**SYPL1 Synaptophysin like 1 in Sus scrofa**

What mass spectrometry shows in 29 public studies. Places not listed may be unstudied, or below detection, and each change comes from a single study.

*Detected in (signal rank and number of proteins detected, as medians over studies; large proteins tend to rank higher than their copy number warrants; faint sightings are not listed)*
lung  #370 of 6100 (1 study)
lung  #340 of 4600 (1 study)
artery  #250 of 2100 (1 study)
sperm  #220 of 1500 (2 studies, 200 to 240)
pancreatic ductal organoids  #720 of 8300 (1 study)
sperm  #400 of 1700 (1 study)
fermented sausage (Sus scrofa with Lactococcus lactis)  #470 of 1900 (1 study)
cecum  #700 of 3500 (1 study)
proximal colon  #720 of 3500 (1 study)
heart  #600 of 2400 (1 study)
caudate nucleus  #880 of 5100 (1 study)
glomerulus  #490 of 1400 (1 study)
breast  #670 of 2200 (1 study)
liver  #1200 of 5600 (1 study)
pancreas  #1300 of 6500 (2 studies, 570 to 2000)
IPEC-J2 cells  #780 of 2000 (1 study)
skeletal muscle  #530 of 780 (1 study)
distal colon  #1100 of 3200 (1 study)
IPEC-J2 cells (Sus scrofa with Salmonella enterica)  #930 of 2100 (1 study)
skeletal muscle  #1100 of 3000 (1 study)
longissimus dorsi muscle  #1700 of 5100 (1 study)
kidney  #1400 of 3300 (1 study)
cerebral cortex  #1700 of 4600 (1 study)
duodenum  #1500 of 3500 (1 study)
pituitary gland  #2100 of 6400 (1 study)
ileum  #1500 of 3300 (1 study)
jejunum  #1600 of 3500 (1 study)
endometrium  #2000 of 5100 (1 study)
lung lower lobe  #1600 of 3200 (1 study)
lung upper lobe  #1500 of 2900 (1 study)
peripheral blood mononuclear cells  #1600 of 2800 (1 study)
stomach fundus  #1500 of 2400 (1 study)
stomach pylorus  #1800 of 3000 (1 study)
anterior pituitary cells  #3400 of 6400 (1 study)

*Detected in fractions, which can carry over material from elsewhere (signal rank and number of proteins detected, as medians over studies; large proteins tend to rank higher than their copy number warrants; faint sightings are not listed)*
gastric parietal cells, tubulovesicles  #37 of 2400 (1 study)
gastric parietal cells, stimulation-associated vesicles  #99 of 2400 (1 study)
seminal plasma, extracellular vesicles  #250 of 1700 (2 studies, 240 to 270)
breast, decellularized extracellular matrix  #240 of 1300 (1 study)

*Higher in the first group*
backfat of Ningxiang barrow pigs; 240 days vs 60 days of age: 1.7x (n=3)
backfat of Ningxiang barrow pigs; 360 days vs 60 days of age: 1.8x (n=3)
longissimus dorsi muscle of small-body Lijiang pigs; 6 months vs 0 months old, small-body Lijiang pigs: 1.8x (n=3)